## GARS1 Glycine--tRNA ligase in Bos taurus

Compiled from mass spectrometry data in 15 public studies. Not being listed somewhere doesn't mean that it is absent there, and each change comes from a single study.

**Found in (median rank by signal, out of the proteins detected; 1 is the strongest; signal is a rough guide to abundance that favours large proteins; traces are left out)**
  granulosa cells: no. 280 of 4100 (1 study)
  arcuate nucleus: no. 460 of 4300 (1 study)
  rumen epithelium: no. 510 of 3000 (1 study)
  myoblasts: no. 710 of 4800 (1 study)
  submandibular gland: no. 600 of 3100 (1 study)
  endometrial epithelial cells: no. 460 of 1700 (1 study)
  kidney: no. 1100 of 5200 (1 study)
  blastocyst: no. 740 of 2200 (2 studies, 490 to 990)
  corpus luteum: no. 680 of 1700 (1 study)
  cerebral cortex: no. 580 of 1200 (1 study)
  embryo: no. 800 of 1700 (1 study)
  milk somatic cells: no. 980 of 1500 (1 study)
  sperm: no. 1600 of 2500 (1 study)

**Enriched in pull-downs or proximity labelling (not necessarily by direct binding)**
  immunoprecipitates from bovine testis; anti-alpha4s pull-down vs OX8 control antibody pull-down: 4.4-fold (n=4)